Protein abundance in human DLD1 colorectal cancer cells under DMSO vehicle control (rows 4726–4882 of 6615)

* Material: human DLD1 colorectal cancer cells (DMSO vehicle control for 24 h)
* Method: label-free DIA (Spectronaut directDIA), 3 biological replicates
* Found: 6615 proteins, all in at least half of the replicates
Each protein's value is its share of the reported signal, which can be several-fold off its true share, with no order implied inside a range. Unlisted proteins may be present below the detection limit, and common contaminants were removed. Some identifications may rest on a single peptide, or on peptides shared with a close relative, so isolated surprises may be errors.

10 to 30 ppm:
{"Gene name": "ACOX3", "Accession": "O15254", "Protein": "Peroxisomal acyl-coenzyme A oxidase 3"}
{"Gene name": "AEBP2", "Accession": "Q6ZN18", "Protein": "Zinc finger protein AEBP2"}
{"Gene name": "ALG9", "Accession": "Q9H6U8", "Protein": "Alpha-1,2-mannosyltransferase ALG9"}
{"Gene name": "AP3S1", "Accession": "Q92572", "Protein": "AP-3 complex subunit sigma-1"}
{"Gene name": "BECN1", "Accession": "Q14457", "Protein": "Beclin-1"}
{"Gene name": "BPTF", "Accession": "Q12830", "Protein": "Nucleosome-remodeling factor subunit BPTF"}
{"Gene name": "BUB1", "Accession": "O43683", "Protein": "Mitotic checkpoint serine/threonine-protein kinase BUB1"}
{"Gene name": "CAMKK1", "Accession": "Q8N5S9", "Protein": "Calcium/calmodulin-dependent protein kinase kinase 1"}
{"Gene name": "CASP2", "Accession": "P42575", "Protein": "Caspase-2"}
{"Gene name": "CCDC169", "Accession": "A6NNP5", "Protein": "Coiled-coil domain-containing protein 169"}
{"Gene name": "CDX2", "Accession": "Q99626", "Protein": "Homeobox protein CDX-2"}
{"Gene name": "CEMIP", "Accession": "Q8WUJ3", "Protein": "Cell migration-inducing and hyaluronan-binding protein"}
{"Gene name": "CEP97", "Accession": "Q8IW35", "Protein": "Centrosomal protein of 97 kDa"}
{"Gene name": "CHST14", "Accession": "Q8NCH0", "Protein": "Carbohydrate sulfotransferase 14"}
{"Gene name": "CNPY3", "Accession": "Q9BT09", "Protein": "Protein canopy homolog 3"}
{"Gene name": "COMMD6", "Accession": "Q7Z4G1", "Protein": "COMM domain-containing protein 6"}
{"Gene name": "COMMD9", "Accession": "Q9P000", "Protein": "COMM domain-containing protein 9"}
{"Gene name": "COQ9", "Accession": "O75208", "Protein": "Ubiquinone biosynthesis protein COQ9, mitochondrial"}
{"Gene name": "CRABP2", "Accession": "P29373", "Protein": "Cellular retinoic acid-binding protein 2"}
{"Gene name": "CRTAP", "Accession": "O75718", "Protein": "Cartilage-associated protein"}
{"Gene name": "CTTNBP2NL", "Accession": "Q9P2B4", "Protein": "CTTNBP2 N-terminal-like protein"}
{"Gene name": "CWC25", "Accession": "Q9NXE8", "Protein": "Pre-mRNA-splicing factor CWC25 homolog"}
{"Gene name": "DCAF16", "Accession": "Q9NXF7", "Protein": "DDB1- and CUL4-associated factor 16"}
{"Gene name": "DCAF5", "Accession": "Q96JK2", "Protein": "DDB1- and CUL4-associated factor 5"}
{"Gene name": "DHRS1", "Accession": "Q96LJ7", "Protein": "Dehydrogenase/reductase SDR family member 1"}
{"Gene name": "DHX33", "Accession": "Q9H6R0", "Protein": "ATP-dependent RNA helicase DHX33"}
{"Gene name": "DIPK2A", "Accession": "Q8NDZ4", "Protein": "Divergent protein kinase domain 2A"}
{"Gene name": "DMD", "Accession": "P11532", "Protein": "Dystrophin"}
{"Gene name": "DPH1", "Accession": "Q9BZG8", "Protein": "2-(3-amino-3-carboxypropyl)histidine synthase subunit 1"}
{"Gene name": "DUSP23", "Accession": "Q9BVJ7", "Protein": "Dual specificity protein phosphatase 23"}
{"Gene name": "EFNB2", "Accession": "P52799", "Protein": "Ephrin-B2"}
{"Gene name": "EMC10", "Accession": "Q5UCC4", "Protein": "ER membrane protein complex subunit 10"}
{"Gene name": "EOGT", "Accession": "Q5NDL2", "Protein": "EGF domain-specific O-linked N-acetylglucosamine transferase"}
{"Gene name": "ERBB2", "Accession": "P04626", "Protein": "Receptor tyrosine-protein kinase erbB-2"}
{"Gene name": "ERCC3", "Accession": "P19447", "Protein": "General transcription and DNA repair factor IIH helicase/translocase subunit XPB"}
{"Gene name": "ESRG", "Accession": "Q1W209", "Protein": "Embryonic stem cell-related gene protein"}
{"Gene name": "FAM89A", "Accession": "Q96GI7", "Protein": "Protein FAM89A"}
{"Gene name": "FBXL12", "Accession": "Q9NXK8", "Protein": "F-box/LRR-repeat protein 12"}
{"Gene name": "FLYWCH2", "Accession": "Q96CP2", "Protein": "FLYWCH family member 2"}
{"Gene name": "FPGS", "Accession": "Q05932", "Protein": "Folylpolyglutamate synthase, mitochondrial"}
{"Gene name": "FTO", "Accession": "Q9C0B1", "Protein": "Alpha-ketoglutarate-dependent dioxygenase FTO"}
{"Gene name": "GABARAP", "Accession": "O95166", "Protein": "Gamma-aminobutyric acid receptor-associated protein"}
{"Gene name": "GATA6", "Accession": "Q92908", "Protein": "Transcription factor GATA-6"}
{"Gene name": "GHDC", "Accession": "Q8N2G8", "Protein": "GH3 domain-containing protein"}
{"Gene name": "HACD2", "Accession": "Q6Y1H2", "Protein": "Very-long-chain (3R)-3-hydroxyacyl-CoA dehydratase 2"}
{"Gene name": "HAUS7", "Accession": "Q99871", "Protein": "HAUS augmin-like complex subunit 7"}
{"Gene name": "HDAC7", "Accession": "Q8WUI4", "Protein": "Histone deacetylase 7"}
{"Gene name": "HELZ", "Accession": "P42694", "Protein": "Probable helicase with zinc finger domain"}
{"Gene name": "HPS3", "Accession": "Q969F9", "Protein": "BLOC-2 complex member HPS3"}
{"Gene name": "HSF1", "Accession": "Q00613", "Protein": "Heat shock factor protein 1"}
{"Gene name": "ISCU", "Accession": "Q9H1K1", "Protein": "Iron-sulfur cluster assembly enzyme ISCU"}
{"Gene name": "JMY", "Accession": "Q8N9B5", "Protein": "Junction-mediating and -regulatory protein"}
{"Gene name": "KDM5D", "Accession": "Q9BY66", "Protein": "Lysine-specific demethylase 5D"}
{"Gene name": "KLHDC4", "Accession": "Q8TBB5", "Protein": "Kelch domain-containing protein 4"}
{"Gene name": "KLHL11", "Accession": "Q9NVR0", "Protein": "Kelch-like protein 11"}
{"Gene name": "KLHL23", "Accession": "Q8NBE8", "Protein": "Kelch-like protein 23"}
{"Gene name": "KLHL7", "Accession": "Q8IXQ5", "Protein": "Kelch-like protein 7"}
{"Gene name": "KNTC1", "Accession": "P50748", "Protein": "Kinetochore-associated protein 1"}
{"Gene name": "LARP7", "Accession": "Q4G0J3", "Protein": "La-related protein 7"}
{"Gene name": "LLGL1", "Accession": "Q15334", "Protein": "Lethal(2) giant larvae protein homolog 1"}
{"Gene name": "MADD", "Accession": "Q8WXG6", "Protein": "MAP kinase-activating death domain protein"}
{"Gene name": "MAOB", "Accession": "P27338", "Protein": "Amine oxidase [flavin-containing] B"}
{"Gene name": "MAP2K3", "Accession": "P46734", "Protein": "Dual specificity mitogen-activated protein kinase kinase 3"}
{"Gene name": "MAP7D1", "Accession": "Q3KQU3", "Protein": "MAP7 domain-containing protein 1"}
{"Gene name": "MGMT", "Accession": "P16455", "Protein": "Methylated-DNA--protein-cysteine methyltransferase"}
{"Gene name": "MLLT1", "Accession": "Q03111", "Protein": "Protein ENL"}
{"Gene name": "MOSPD2", "Accession": "Q8NHP6", "Protein": "Motile sperm domain-containing protein 2"}
{"Gene name": "MPP1", "Accession": "Q00013", "Protein": "55 kDa erythrocyte membrane protein"}
{"Gene name": "MTRF1", "Accession": "O75570", "Protein": "Peptide chain release factor 1, mitochondrial"}
{"Gene name": "MTX3", "Accession": "Q5HYI7", "Protein": "Metaxin-3"}
{"Gene name": "MYCBP2", "Accession": "O75592", "Protein": "E3 ubiquitin-protein ligase MYCBP2"}
{"Gene name": "NAAA", "Accession": "Q02083", "Protein": "N-acylethanolamine-hydrolyzing acid amidase"}
{"Gene name": "NAPG", "Accession": "Q99747", "Protein": "Gamma-soluble NSF attachment protein"}
{"Gene name": "NDUFAF5", "Accession": "Q5TEU4", "Protein": "Arginine-hydroxylase NDUFAF5, mitochondrial"}
{"Gene name": "NDUFS6", "Accession": "O75380", "Protein": "NADH dehydrogenase [ubiquinone] iron-sulfur protein 6, mitochondrial"}
{"Gene name": "NFAT5", "Accession": "O94916", "Protein": "Nuclear factor of activated T-cells 5"}
{"Gene name": "NHSL1", "Accession": "Q5SYE7", "Protein": "NHS-like protein 1"}
{"Gene name": "NKTR", "Accession": "P30414", "Protein": "NK-tumor recognition protein"}
{"Gene name": "NSUN6", "Accession": "Q8TEA1", "Protein": "tRNA (cytosine(72)-C(5))-methyltransferase NSUN6"}
{"Gene name": "NUDT6", "Accession": "P53370", "Protein": "Nucleoside diphosphate-linked moiety X motif 6"}
{"Gene name": "NUDT8", "Accession": "Q8WV74", "Protein": "Mitochondrial coenzyme A diphosphatase NUDT8"}
{"Gene name": "NUP58", "Accession": "Q9BVL2", "Protein": "Nucleoporin p58/p45"}
{"Gene name": "OAS3", "Accession": "Q9Y6K5", "Protein": "2'-5'-oligoadenylate synthase 3"}
{"Gene name": "PDSS2", "Accession": "Q86YH6", "Protein": "All trans-polyprenyl-diphosphate synthase PDSS2"}
{"Gene name": "PFKFB2", "Accession": "O60825", "Protein": "6-phosphofructo-2-kinase/fructose-2,6-bisphosphatase 2"}
{"Gene name": "PIKFYVE", "Accession": "Q9Y2I7", "Protein": "1-phosphatidylinositol 3-phosphate 5-kinase"}
{"Gene name": "PINX1", "Accession": "Q96BK5", "Protein": "PIN2/TERF1-interacting telomerase inhibitor 1"}
{"Gene name": "PIP4P1", "Accession": "Q86T03", "Protein": "Type 1 phosphatidylinositol 4,5-bisphosphate 4-phosphatase"}
{"Gene name": "PLCB4", "Accession": "Q15147", "Protein": "1-phosphatidylinositol 4,5-bisphosphate phosphodiesterase beta-4"}
{"Gene name": "PNKD", "Accession": "Q8N490", "Protein": "Probable thioesterase PNKD"}
{"Gene name": "POF1B", "Accession": "Q8WVV4", "Protein": "Protein POF1B"}
{"Gene name": "POLE2", "Accession": "P56282", "Protein": "DNA polymerase epsilon subunit 2"}
{"Gene name": "PPM1F", "Accession": "P49593", "Protein": "Protein phosphatase 1F"}
{"Gene name": "PPP1R2", "Accession": "P41236", "Protein": "Protein phosphatase inhibitor 2"}
{"Gene name": "PRDM2", "Accession": "Q13029", "Protein": "PR domain zinc finger protein 2"}
{"Gene name": "PRKCZ", "Accession": "Q05513", "Protein": "Protein kinase C zeta type"}
{"Gene name": "PTMS", "Accession": "P20962", "Protein": "Parathymosin"}
{"Gene name": "PTPRA", "Accession": "P18433", "Protein": "Receptor-type tyrosine-protein phosphatase alpha"}
{"Gene name": "PTRH1", "Accession": "Q86Y79", "Protein": "Peptidyl-tRNA hydrolase"}
{"Gene name": "RAB9A", "Accession": "P51151", "Protein": "Ras-related protein Rab-9A"}
{"Gene name": "RALBP1", "Accession": "Q15311", "Protein": "RalA-binding protein 1"}
{"Gene name": "RFK", "Accession": "Q969G6", "Protein": "Riboflavin kinase"}
{"Gene name": "RHPN1", "Accession": "Q8TCX5", "Protein": "Rhophilin-1"}
{"Gene name": "RIMOC1", "Accession": "A6NDU8", "Protein": "RAB7A-interacting MON1-CCZ1 complex subunit 1"}
{"Gene name": "RIOX1", "Accession": "Q9H6W3", "Protein": "Ribosomal oxygenase 1"}
{"Gene name": "RNF123", "Accession": "Q5XPI4", "Protein": "E3 ubiquitin-protein ligase RNF123"}
{"Gene name": "RNF138", "Accession": "Q8WVD3", "Protein": "E3 ubiquitin-protein ligase RNF138"}
{"Gene name": "RPAP1", "Accession": "Q9BWH6", "Protein": "RNA polymerase II-associated protein 1"}
{"Gene name": "RPS4Y1", "Accession": "C9JEH7", "Protein": "40S ribosomal protein S4, Y isoform 1"}
{"Gene name": "RSBN1", "Accession": "Q5VWQ0", "Protein": "Lysine-specific demethylase 9"}
{"Gene name": "SAMD4B", "Accession": "Q5PRF9", "Protein": "Protein Smaug homolog 2"}
{"Gene name": "SARG", "Accession": "Q9BW04", "Protein": "Specifically androgen-regulated gene protein"}
{"Gene name": "SCFD2", "Accession": "Q8WU76", "Protein": "Sec1 family domain-containing protein 2"}
{"Gene name": "SDHD", "Accession": "O14521", "Protein": "Succinate dehydrogenase [ubiquinone] cytochrome b small subunit, mitochondrial"}
{"Gene name": "SELENOF", "Accession": "O60613", "Protein": "Selenoprotein F"}
{"Gene name": "SELENOO", "Accession": "Q9BVL4", "Protein": "Protein adenylyltransferase SelO, mitochondrial"}
{"Gene name": "SIK3", "Accession": "Q9Y2K2", "Protein": "Serine/threonine-protein kinase SIK3"}
{"Gene name": "SLC12A4", "Accession": "Q9UP95", "Protein": "Solute carrier family 12 member 4"}
{"Gene name": "SLC38A7", "Accession": "Q9NVC3", "Protein": "Sodium-coupled neutral amino acid transporter 7"}
{"Gene name": "SMC5", "Accession": "Q8IY18", "Protein": "Structural maintenance of chromosomes protein 5"}
{"Gene name": "SPAG17", "Accession": "Q6Q759", "Protein": "Sperm-associated antigen 17"}
{"Gene name": "SPATS2", "Accession": "Q86XZ4", "Protein": "Spermatogenesis-associated serine-rich protein 2"}
{"Gene name": "SRGAP2", "Accession": "A0A075B7B5", "Protein": "SLIT-ROBO Rho GTPase-activating protein 2"}
{"Gene name": "SSH3", "Accession": "Q8TE77", "Protein": "Protein phosphatase Slingshot homolog 3"}
{"Gene name": "STAMBPL1", "Accession": "Q96FJ0", "Protein": "AMSH-like protease"}
{"Gene name": "STOM", "Accession": "P27105", "Protein": "Stomatin"}
{"Gene name": "SULT1C2", "Accession": "O00338", "Protein": "Sulfotransferase 1C2"}
{"Gene name": "SZT2", "Accession": "Q5T011", "Protein": "KICSTOR complex protein SZT2"}
{"Gene name": "TBC1D2B", "Accession": "Q9UPU7", "Protein": "TBC1 domain family member 2B"}
{"Gene name": "TGS1", "Accession": "Q96RS0", "Protein": "Trimethylguanosine synthase"}
{"Gene name": "TLK2", "Accession": "Q86UE8", "Protein": "Serine/threonine-protein kinase tousled-like 2"}
{"Gene name": "TMEM184C", "Accession": "Q9NVA4", "Protein": "Transmembrane protein 184C"}
{"Gene name": "TMEM59", "Accession": "Q9BXS4", "Protein": "Transmembrane protein 59"}
{"Gene name": "TMTC3", "Accession": "Q6ZXV5", "Protein": "Protein O-mannosyl-transferase TMTC3"}
{"Gene name": "TPRN", "Accession": "Q4KMQ1", "Protein": "Taperin"}
{"Gene name": "TRAPPC6B", "Accession": "Q86SZ2", "Protein": "Trafficking protein particle complex subunit 6B"}
{"Gene name": "TRIM15", "Accession": "Q9C019", "Protein": "E3 ubiquitin-protein ligase TRIM15"}
{"Gene name": "TRIT1", "Accession": "Q9H3H1", "Protein": "tRNA dimethylallyltransferase"}
{"Gene name": "TRMT61B", "Accession": "Q9BVS5", "Protein": "tRNA (adenine(58)-N(1))-methyltransferase, mitochondrial"}
{"Gene name": "TSC2", "Accession": "P49815", "Protein": "Tuberin"}
{"Gene name": "UAP1L1", "Accession": "Q3KQV9", "Protein": "UDP-N-acetylhexosamine pyrophosphorylase-like protein 1"}
{"Gene name": "UBE2G2", "Accession": "P60604", "Protein": "Ubiquitin-conjugating enzyme E2 G2"}
{"Gene name": "USP48", "Accession": "Q86UV5", "Protein": "Ubiquitin carboxyl-terminal hydrolase 48"}
{"Gene name": "VIPAS39", "Accession": "Q9H9C1", "Protein": "Spermatogenesis-defective protein 39 homolog"}
{"Gene name": "VPS13A", "Accession": "Q96RL7", "Protein": "Intermembrane lipid transfer protein VPS13A"}
{"Gene name": "WDR41", "Accession": "Q9HAD4", "Protein": "WD repeat-containing protein 41"}
{"Gene name": "WDR45", "Accession": "Q9Y484", "Protein": "WD repeat domain phosphoinositide-interacting protein 4"}
{"Gene name": "WDSUB1", "Accession": "Q8N9V3", "Protein": "WD repeat, SAM and U-box domain-containing protein 1"}
{"Gene name": "YIF1B", "Accession": "Q5BJH7", "Protein": "Protein YIF1B"}
{"Gene name": "YJU2", "Accession": "Q9BW85", "Protein": "Splicing factor YJU2"}
{"Gene name": "ZC3H4", "Accession": "Q9UPT8", "Protein": "Zinc finger CCCH domain-containing protein 4"}
{"Gene name": "ZDHHC20", "Accession": "Q5W0Z9", "Protein": "Palmitoyltransferase ZDHHC20"}
{"Gene name": "ZFTRAF1", "Accession": "P0DTL6", "Protein": "Zinc finger TRAF-type-containing protein 1"}
{"Gene name": "ZKSCAN1", "Accession": "P17029", "Protein": "Zinc finger protein with KRAB and SCAN domains 1"}
{"Gene name": "ZNF277", "Accession": "Q9NRM2", "Protein": "Zinc finger protein 277"}
{"Gene name": "ZNF524", "Accession": "Q96C55", "Protein": "Zinc finger protein 524"}
{"Gene name": "ZWILCH", "Accession": "Q9H900", "Protein": "Protein zwilch homolog"}